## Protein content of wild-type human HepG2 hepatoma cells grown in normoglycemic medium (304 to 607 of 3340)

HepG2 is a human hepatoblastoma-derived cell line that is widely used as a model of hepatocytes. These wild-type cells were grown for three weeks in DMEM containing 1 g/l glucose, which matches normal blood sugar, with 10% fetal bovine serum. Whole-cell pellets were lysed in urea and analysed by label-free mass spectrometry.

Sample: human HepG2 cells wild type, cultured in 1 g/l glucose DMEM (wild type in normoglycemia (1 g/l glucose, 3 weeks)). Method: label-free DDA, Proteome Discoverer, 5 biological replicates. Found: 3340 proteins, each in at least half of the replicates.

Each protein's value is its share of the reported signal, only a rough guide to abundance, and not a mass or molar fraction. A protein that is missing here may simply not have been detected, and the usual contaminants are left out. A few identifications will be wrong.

304. Sorting nexin-6 (SNX6) [520 ppm]
305. 3-mercaptopyruvate sulfurtransferase (MPST) [520 ppm]
306. Prothymosin alpha (PTMA) [520 ppm]
307. Serpin H1 (SERPINH1) [510 ppm]
308. Peptidyl-prolyl cis-trans isomerase FKBP3 (FKBP3) [510 ppm]
309. Sulfotransferase 1A1 (SULT1A1) [510 ppm]
310. Heterogeneous nuclear ribonucleoprotein H (HNRNPH1) [500 ppm]
311. DNA repair nuclease/redox regulator APEX1 (APEX1) [500 ppm]
312. Ras-related protein Rab-1A (RAB1A) [490 ppm]
313. Cocaine esterase (CES2) [490 ppm]
314. Adenosine 5'-monophosphoramidase HINT1 (HINT1) [490 ppm]
315. Cytochrome b-c1 complex subunit 2, mitochondrial (UQCRC2) [490 ppm]
316. Enoyl-CoA delta isomerase 2 (ECI2) [490 ppm]
317. Large ribosomal subunit protein uL3 (RPL3) [490 ppm]
318. Activated RNA polymerase II transcriptional coactivator p15 (SUB1) [490 ppm]
319. DnaJ homolog subfamily C member 3 (DNAJC3) [480 ppm]
320. SRA stem-loop-interacting RNA-binding protein, mitochondrial (SLIRP) [480 ppm]
321. Large ribosomal subunit protein uL5 (RPL11) [480 ppm]
322. Heterogeneous nuclear ribonucleoprotein D0 (HNRNPD) [480 ppm]
323. RNA-binding protein EWS (EWSR1) [480 ppm]
324. Peroxisomal trans-2-enoyl-CoA reductase (PECR) [480 ppm]
325. Large ribosomal subunit protein uL30 (RPL7) [480 ppm]
326. Hsc70-interacting protein (ST13) [480 ppm]
327. Sideroflexin-1 (SFXN1) [470 ppm]
328. NSFL1 cofactor p47 (NSFL1C) [470 ppm]
329. Protein FAM136A (FAM136A) [470 ppm]
330. Large ribosomal subunit protein uL15 (RPL27A) [470 ppm]
331. Stomatin-like protein 2, mitochondrial (STOML2) [470 ppm]
332. Anterior gradient protein 2 homolog (AGR2) [470 ppm]
333. Y-box-binding protein 1 (YBX1) [470 ppm]
334. Fumarate hydratase, mitochondrial (FH) [460 ppm]
335. Core histone macro-H2A.1 (MACROH2A1) [460 ppm]
336. Ras GTPase-activating-like protein IQGAP1 (IQGAP1) [450 ppm]
337. Eukaryotic translation initiation factor 4 gamma 1 (EIF4G1) [450 ppm]
338. Transaldolase (TALDO1) [450 ppm]
339. Importin subunit beta-1 (KPNB1) [450 ppm]
340. LIM domain only protein 7 (LMO7) [450 ppm]
341. T-complex protein 1 subunit alpha (TCP1) [450 ppm]
342. Dihydrolipoyllysine-residue succinyltransferase component of 2-oxoglutarate dehydrogenase complex, mitochondrial (DLST) [450 ppm]
343. Proteasome subunit alpha type-1 (PSMA1) [440 ppm]
344. Bcl-2-associated transcription factor 1 (BCLAF1) [440 ppm]
345. 14-3-3 protein epsilon (YWHAE) [440 ppm]
346. Perilipin-2 (PLIN2) [440 ppm]
347. ATP-dependent RNA helicase DDX3X (DDX3X) [440 ppm]
348. Cytochrome c oxidase subunit 6B1 (COX6B1) [430 ppm]
349. Eukaryotic initiation factor 4A-III (EIF4A3) [430 ppm]
350. Probable ATP-dependent RNA helicase DDX5 (DDX5) [430 ppm]
351. Methylcrotonoyl-CoA carboxylase beta chain, mitochondrial (MCCC2) [430 ppm]
352. Leucine-rich repeat-containing protein 59 (LRRC59) [430 ppm]
353. Acyl carrier protein, mitochondrial (NDUFAB1) [430 ppm]
354. Protein NipSnap homolog 1 (NIPSNAP1) [430 ppm]
355. Stalled ribosome sensor GCN1 (GCN1) [420 ppm]
356. Coatomer subunit alpha (COPA) [420 ppm]
357. Stathmin (STMN1) [420 ppm]
358. Microtubule-associated protein 4 (MAP4) [420 ppm]
359. Succinate--CoA ligase [GDP-forming] subunit beta, mitochondrial (SUCLG2) [410 ppm]
360. Large ribosomal subunit protein eL6 (RPL6) [410 ppm]
361. Alpha-actinin-1 (ACTN1) [410 ppm]
362. Histone H2B type 2-F (H2BC18) [410 ppm, found in 4 of 5]
363. Peroxiredoxin-5, mitochondrial (PRDX5) [400 ppm]
364. Triokinase/FMN cyclase (TKFC) [400 ppm]
365. Nucleoprotein TPR (TPR) [400 ppm]
366. Rho GDP-dissociation inhibitor 1 (ARHGDIA) [400 ppm]
367. DNA-directed RNA polymerase II subunit RPB1 (POLR2A) [400 ppm]
368. Succinate dehydrogenase [ubiquinone] flavoprotein subunit, mitochondrial (SDHA) [400 ppm]
369. Splicing factor 3B subunit 2 (SF3B2) [400 ppm]
370. Very long-chain specific acyl-CoA dehydrogenase, mitochondrial (ACADVL) [400 ppm]
371. RNA-splicing ligase RtcB homolog (RTCB) [400 ppm]
372. Bifunctional methylenetetrahydrofolate dehydrogenase/cyclohydrolase, mitochondrial (MTHFD2) [400 ppm]
373. Small ribosomal subunit protein eS10 (RPS10) [400 ppm]
374. Fatty acid CoA ligase Acsl3 (ACSL3) [400 ppm]
375. Pyruvate dehydrogenase E1 component subunit beta, mitochondrial (PDHB) [390 ppm]
376. Splicing factor 3A subunit 1 (SF3A1) [390 ppm]
377. HIG1 domain family member 1A, mitochondrial (HIGD1A) [390 ppm]
378. Serine/threonine-protein kinase PRP4 homolog (PRP4K) [390 ppm]
379. Enhancer of rudimentary homolog (ERH) [390 ppm]
380. Perilipin-3 (PLIN3) [390 ppm]
381. Serine/threonine-protein phosphatase CPPED1 (CPPED1) [390 ppm]
382. Large ribosomal subunit protein uL2 (RPL8) [390 ppm]
383. Thioredoxin-dependent peroxide reductase, mitochondrial (PRDX3) [390 ppm]
384. UDP-glucose:glycoprotein glucosyltransferase 1 (UGGT1) [380 ppm]
385. Small ribosomal subunit protein mS39 (PTCD3) [380 ppm]
386. Dihydropyrimidinase-related protein 2 (DPYSL2) [380 ppm]
387. Glutamine--fructose-6-phosphate aminotransferase [isomerizing] 1 (GFPT1) [380 ppm]
388. ELAV-like protein 1 (ELAVL1) [380 ppm]
389. Plectin (PLEC) [380 ppm]
390. Asparagine--tRNA ligase, cytoplasmic (NARS1) [380 ppm]
391. Eukaryotic translation initiation factor 4B (EIF4B) [380 ppm]
392. Lysine--tRNA ligase (KARS1) [380 ppm]
393. Catenin beta-1 (CTNNB1) [380 ppm]
394. Protein transport protein Sec61 subunit beta (SEC61B) [380 ppm]
395. Nuclear transport factor 2 (NUTF2) [370 ppm]
396. Transformer-2 protein homolog beta (TRA2B) [370 ppm]
397. Neutral amino acid transporter B(0) (SLC1A5) [370 ppm]
398. Small ribosomal subunit protein eS7 (RPS7) [370 ppm]
399. Desmoplakin (DSP) [370 ppm]
400. Basigin (BSG) [370 ppm]
401. Poly(rC)-binding protein 1 (PCBP1) [370 ppm]
402. Mitochondrial import inner membrane translocase subunit TIM44 (TIMM44) [370 ppm]
403. U1 small nuclear ribonucleoprotein 70 kDa (SNRNP70) [360 ppm]
404. Probable ATP-dependent RNA helicase DDX41 (DDX41) [360 ppm]
405. Solute carrier family 2, facilitated glucose transporter member 1 (SLC2A1) [360 ppm]
406. Nucleolar protein 56 (NOP56) [360 ppm]
407. Long-chain-fatty-acid--CoA ligase 5 (ACSL5) [360 ppm]
408. Large ribosomal subunit protein eL22 (RPL22) [360 ppm]
409. Isocitrate dehydrogenase [NADP], mitochondrial (IDH2) [360 ppm]
410. Dihydrolipoyllysine-residue acetyltransferase component of pyruvate dehydrogenase complex, mitochondrial (DLAT) [350 ppm]
411. WD repeat-containing protein 43 (WDR43) [350 ppm]
412. Glutamine amidotransferase-like class 1 domain-containing protein 3B, mitochondrial (GATD3B) [350 ppm]
413. FACT complex subunit SPT16 (SUPT16H) [350 ppm]
414. Small ribosomal subunit protein uS9 (RPS16) [350 ppm]
415. Peroxisomal bifunctional enzyme (EHHADH) [350 ppm]
416. Large ribosomal subunit protein eL15 (RPL15) [350 ppm]
417. V-type proton ATPase subunit B, brain isoform (ATP6V1B2) [350 ppm]
418. Delta(3,5)-Delta(2,4)-dienoyl-CoA isomerase, mitochondrial (ECH1) [340 ppm]
419. Large ribosomal subunit protein P1 (RPLP1) [340 ppm]
420. 4-aminobutyrate aminotransferase, mitochondrial (ABAT) [340 ppm]
421. Coatomer subunit gamma-1 (COPG1) [340 ppm]
422. Quinone oxidoreductase (CRYZ) [340 ppm]
423. Membrane-associated progesterone receptor component 1 (PGRMC1) [340 ppm]
424. Small ribosomal subunit protein eS6 (RPS6) [340 ppm]
425. S-adenosylmethionine synthase isoform type-1 (MAT1A) [340 ppm]
426. Signal recognition particle receptor subunit beta (SRPRB) [340 ppm]
427. Cell division control protein 42 homolog (CDC42) [340 ppm]
428. Growth/differentiation factor 15 (GDF15) [330 ppm]
429. Histone H2A type 3 (H2AC25) [330 ppm]
430. Glutamate--cysteine ligase catalytic subunit (GCLC) [330 ppm]
431. Peroxisomal acyl-coenzyme A oxidase 1 (ACOX1) [330 ppm]
432. Large ribosomal subunit protein eL13 (RPL13) [330 ppm]
433. 2,4-dienoyl-CoA reductase [(3E)-enoyl-CoA-producing], mitochondrial (DECR1) [330 ppm]
434. Nicotinate-nucleotide pyrophosphorylase [carboxylating] (QPRT) [330 ppm]
435. Large ribosomal subunit protein uL23 (RPL23A) [330 ppm]
436. Endoplasmic reticulum resident protein 44 (ERP44) [330 ppm]
437. Tropomyosin alpha-4 chain (TPM4) [320 ppm]
438. Mitochondrial inner membrane m-AAA protease component AFG3L2 (AFG3L2) [320 ppm]
439. Microtubule-associated protein 1 light chain 3 beta (MAP1LC3B) [320 ppm]
440. General transcription factor II-I (GTF2I) [320 ppm]
441. Succinate--CoA ligase [ADP/GDP-forming] subunit alpha, mitochondrial (SUCLG1) [320 ppm]
442. Membrane-associated progesterone receptor component 2 (PGRMC2) [320 ppm]
443. Fatty acid-binding protein, liver (FABP1) [320 ppm]
444. 14-3-3 protein theta (YWHAQ) [320 ppm]
445. CD166 antigen (ALCAM) [320 ppm]
446. Microtubule-associated protein RP/EB family member 1 (MAPRE1) [320 ppm]
447. Myosin light polypeptide 6 (MYL6) [320 ppm]
448. Sequestosome-1 (SQSTM1) [310 ppm]
449. Histone-binding protein RBBP4 (RBBP4) [310 ppm]
450. Malate dehydrogenase, cytoplasmic (MDH1) [310 ppm]
451. Mannosyl-oligosaccharide glucosidase (MOGS) [310 ppm]
452. Enoyl-CoA hydratase, mitochondrial (ECHS1) [310 ppm]
453. Intercellular adhesion molecule 1 (ICAM1) [310 ppm]
454. Cleavage and polyadenylation specificity factor subunit 6 (CPSF6) [310 ppm]
455. Ribosome biogenesis protein BOP1 (BOP1) [300 ppm]
456. Small ribosomal subunit protein eS17 (RPS17) [300 ppm]
457. Isoleucine--tRNA ligase, mitochondrial (IARS2) [300 ppm]
458. S-formylglutathione hydrolase (ESD) [300 ppm]
459. F-actin-capping protein subunit alpha-1 (CAPZA1) [300 ppm]
460. Histone H2B type 1-M (H2BC14) [300 ppm]
461. Large ribosomal subunit protein uL1 (RPL10A) [300 ppm]
462. Ubiquitin-conjugating enzyme E2 variant 1 (UBE2V1) [300 ppm]
463. Adipocyte plasma membrane-associated protein (APMAP) [300 ppm]
464. Tight junction protein 2 (TJP2) [300 ppm]
465. ATPase inhibitor, mitochondrial (ATP5IF1) [300 ppm]
466. Annexin A6 (ANXA6) [300 ppm]
467. Valine--tRNA ligase (VARS1) [300 ppm]
468. Protein canopy homolog 2 (CNPY2) [300 ppm]
469. Long-chain-fatty-acid--CoA ligase 4 (ACSL4) [290 ppm]
470. Eukaryotic translation initiation factor 4H (EIF4H) [290 ppm]
471. Transferrin receptor protein 1 (TFRC) [290 ppm]
472. Small ribosomal subunit protein eS28 (RPS28) [290 ppm]
473. Ras GTPase-activating protein-binding protein 1 (G3BP1) [290 ppm]
474. Probable ATP-dependent RNA helicase DDX27 (DDX27) [290 ppm]
475. Dolichyl-diphosphooligosaccharide--protein glycosyltransferase 48 kDa subunit (DDOST) [290 ppm]
476. NHP2-like protein 1 (SNU13) [290 ppm]
477. Ferritin heavy chain (FTH1) [290 ppm]
478. Enoyl-CoA delta isomerase 1, mitochondrial (ECI1) [290 ppm]
479. Large ribosomal subunit protein eL21 (RPL21) [280 ppm]
480. Phosphoserine phosphatase (PSPH) [280 ppm]
481. Small ribosomal subunit protein uS17 (RPS11) [280 ppm]
482. Ras-related protein Rab-5C (RAB5C) [280 ppm]
483. RNA-binding protein 39 (RBM39) [280 ppm]
484. Galactokinase (GALK1) [280 ppm]
485. PDZ and LIM domain protein 5 (PDLIM5) [280 ppm]
486. Forkhead box protein K2 (FOXK2) [280 ppm]
487. Cell cycle and apoptosis regulator protein 2 (CCAR2) [280 ppm]
488. Galectin-3-binding protein (LGALS3BP) [280 ppm]
489. Protein transport protein Sec23B (SEC23B) [280 ppm]
490. Endothelial differentiation-related factor 1 (EDF1) [280 ppm]
491. High mobility group protein B2 (HMGB2) [280 ppm]
492. E3 SUMO-protein ligase RanBP2 (RANBP2) [270 ppm]
493. Ran-specific GTPase-activating protein (RANBP1) [270 ppm]
494. EF-hand domain-containing protein D2 (EFHD2) [270 ppm]
495. Protein ERGIC-53 (LMAN1) [270 ppm]
496. Large neutral amino acids transporter small subunit 1 (SLC7A5) [270 ppm]
497. U5 small nuclear ribonucleoprotein 200 kDa helicase (SNRNP200) [270 ppm]
498. Serine/arginine-rich splicing factor 6 (SRSF6) [270 ppm]
499. Threonine--tRNA ligase 1, cytoplasmic (TARS1) [270 ppm]
500. Large ribosomal subunit protein eL18 (RPL18) [270 ppm]
501. Cleavage and polyadenylation specificity factor subunit 5 (NUDT21) [270 ppm]
502. Histone H2A.V (H2AZ2) [270 ppm]
503. Eukaryotic translation initiation factor 5A-1 (EIF5A) [260 ppm]
504. Integrin beta-1 (ITGB1) [260 ppm]
505. Small acidic protein (SMAP) [260 ppm]
506. Tubulin beta-3 chain (TUBB3) [260 ppm]
507. Large ribosomal subunit protein uL10 (RPLP0) [260 ppm]
508. Phenylalanine-4-hydroxylase (PAH) [260 ppm]
509. MARCKS-related protein (MARCKSL1) [260 ppm]
510. Sterol carrier protein 2 (SCP2) [260 ppm]
511. Prolyl 4-hydroxylase subunit alpha-1 (P4HA1) [260 ppm]
512. Sarcoplasmic/endoplasmic reticulum calcium ATPase 2 (ATP2A2) [260 ppm]
513. Proliferation-associated protein 2G4 (PA2G4) [260 ppm]
514. NADH dehydrogenase [ubiquinone] 1 alpha subcomplex subunit 8 (NDUFA8) [260 ppm]
515. NADH-ubiquinone oxidoreductase 75 kDa subunit, mitochondrial (NDUFS1) [260 ppm]
516. Vasodilator-stimulated phosphoprotein (VASP) [260 ppm]
517. Large ribosomal subunit protein uL14 (RPL23) [260 ppm]
518. SERPINE1 mRNA-binding protein 1 (SERBP1) [260 ppm]
519. Coronin-1C (CORO1C) [260 ppm]
520. Large ribosomal subunit protein eL31 (RPL31) [260 ppm]
521. Glucose-6-phosphate 1-dehydrogenase (G6PD) [260 ppm]
522. N-acetylneuraminate-9-phosphate synthase (NANS) [250 ppm]
523. Galectin-3 (LGALS3) [250 ppm]
524. Calumenin (CALU) [250 ppm]
525. Large ribosomal subunit protein eL8 (RPL7A) [250 ppm]
526. NADH-cytochrome b5 reductase 3 (CYB5R3) [250 ppm]
527. Cation-independent mannose-6-phosphate receptor (IGF2R) [250 ppm]
528. Nuclear pore complex protein Nup153 (NUP153) [250 ppm]
529. Glutathione synthetase (GSS) [250 ppm]
530. ATP-dependent RNA helicase DDX42 (DDX42) [250 ppm]
531. Peptidyl-prolyl cis-trans isomerase D (PPID) [250 ppm]
532. Aldo-keto reductase family 1 member B1 (AKR1B1) [250 ppm]
533. Epoxide hydrolase 1 (EPHX1) [250 ppm]
534. Splicing factor 3B subunit 1 (SF3B1) [250 ppm]
535. 14-3-3 protein eta (YWHAH) [250 ppm]
536. Serine/arginine-rich splicing factor 10 (SRSF10) [250 ppm]
537. WD repeat-containing protein 1 (WDR1) [250 ppm]
538. Alcohol dehydrogenase class-3 (ADH5) [250 ppm]
539. Pre-mRNA-processing factor 6 (PRPF6) [250 ppm]
540. DnaJ homolog subfamily B member 1 (DNAJB1) [240 ppm]
541. Large ribosomal subunit protein eL32 (RPL32) [240 ppm]
542. Eukaryotic translation initiation factor 2 subunit 3 (EIF2S3) [240 ppm]
543. Cell division cycle 5-like protein (CDC5L) [240 ppm]
544. Cold-inducible RNA-binding protein (CIRBP) [240 ppm]
545. Vesicular integral-membrane protein VIP36 (LMAN2) [240 ppm]
546. Paternally-expressed gene 3 protein (PEG3) [240 ppm]
547. Ras GTPase-activating-like protein IQGAP2 (IQGAP2) [240 ppm]
548. Heterogeneous nuclear ribonucleoprotein Q (SYNCRIP) [240 ppm]
549. Serine--tRNA ligase, mitochondrial (SARS2) [240 ppm]
550. Coatomer subunit delta (ARCN1) [240 ppm]
551. Polyadenylate-binding protein 4 (PABPC4) [240 ppm]
552. Small ribosomal subunit protein uS12 (RPS23) [240 ppm]
553. Hepatoma-derived growth factor (HDGF) [230 ppm]
554. Programmed cell death protein 5 (PDCD5) [230 ppm]
555. Ras-related protein Rab-1B (RAB1B) [230 ppm]
556. 26S proteasome regulatory subunit 4 (PSMC1) [230 ppm]
557. Small ubiquitin-related modifier 1 (SUMO1) [230 ppm]
558. ADP/ATP translocase 3 (SLC25A6) [230 ppm]
559. Proteasomal ubiquitin receptor ADRM1 (ADRM1) [230 ppm]
560. Ubiquitin-conjugating enzyme E2 N (UBE2N) [230 ppm]
561. TATA-binding protein-associated factor 2N (TAF15) [230 ppm]
562. DnaJ homolog subfamily B member 11 (DNAJB11) [230 ppm]
563. Trans-Golgi network integral membrane protein 2 (TGOLN2) [230 ppm]
564. Ladinin-1 (LAD1) [230 ppm]
565. RNA-binding protein with serine-rich domain 1 (RNPS1) [230 ppm]
566. Centrosomal protein of 170 kDa (CEP170) [220 ppm]
567. Nucleolar and coiled-body phosphoprotein 1 (NOLC1) [220 ppm]
568. NAD(P) transhydrogenase, mitochondrial (NNT) [220 ppm]
569. WD40 repeat-containing protein SMU1 (SMU1) [220 ppm]
570. Copine-1 (CPNE1) [220 ppm]
571. Heterogeneous nuclear ribonucleoprotein F (HNRNPF) [220 ppm]
572. Dipeptidyl peptidase 3 (DPP3) [220 ppm]
573. Glypican-3 (GPC3) [220 ppm]
574. Plasma membrane calcium-transporting ATPase 1 (ATP2B1) [220 ppm]
575. Large ribosomal subunit protein uL2m (MRPL2) [220 ppm]
576. Cytochrome c1, heme protein, mitochondrial (CYC1) [220 ppm]
577. Desmoglein-2 (DSG2) [220 ppm]
578. B-cell receptor-associated protein 31 (BCAP31) [220 ppm]
579. Saccharopine dehydrogenase-like oxidoreductase (SCCPDH) [220 ppm]
580. Heat shock protein 75 kDa, mitochondrial (TRAP1) [220 ppm]
581. Radixin (RDX) [220 ppm]
582. Insulin-like growth factor 2 mRNA-binding protein 3 (IGF2BP3) [220 ppm]
583. Proteasome subunit alpha type-5 (PSMA5) [220 ppm]
584. Complement component 1 Q subcomponent-binding protein, mitochondrial (C1QBP) [220 ppm]
585. 116 kDa U5 small nuclear ribonucleoprotein component (EFTUD2) [220 ppm]
586. Myristoylated alanine-rich C-kinase substrate (MARCKS) [210 ppm]
587. Pyridoxine-5'-phosphate oxidase (PNPO) [210 ppm]
588. Stomatin (STOM) [210 ppm]
589. ATP synthase F(0) complex subunit e, mitochondrial (ATP5ME) [210 ppm]
590. Puromycin-sensitive aminopeptidase (NPEPPS) [210 ppm]
591. Eukaryotic translation initiation factor 3 subunit B (EIF3B) [210 ppm]
592. ATP synthase F(0) complex subunit g, mitochondrial (ATP5MG) [210 ppm]
593. Mitochondrial 2-oxoglutarate/malate carrier protein (SLC25A11) [210 ppm]
594. Ras-related protein Rab-14 (RAB14) [210 ppm]
595. Lipolysis-stimulated lipoprotein receptor (LSR) [210 ppm]
596. Mannosyl-oligosaccharide 1,2-alpha-mannosidase IA (MAN1A1) [210 ppm]
597. D-dopachrome decarboxylase (DDT) [210 ppm]
598. Eukaryotic translation initiation factor 4 gamma 2 (EIF4G2) [210 ppm]
599. 26S proteasome non-ATPase regulatory subunit 2 (PSMD2) [210 ppm]
600. Asialoglycoprotein receptor 1 (ASGR1) [210 ppm]
601. Inosine-5'-monophosphate dehydrogenase 2 (IMPDH2) [210 ppm]
602. AT-rich interactive domain-containing protein 3A (ARID3A) [210 ppm]
603. Aspartate--tRNA ligase, cytoplasmic (DARS1) [210 ppm]
604. Large ribosomal subunit protein uL13 (RPL13A) [210 ppm]
605. Lactoylglutathione lyase (GLO1) [210 ppm]
606. Glutamine--tRNA ligase (QARS1) [210 ppm]
607. Ras-related C3 botulinum toxin substrate 1 (RAC1) [210 ppm]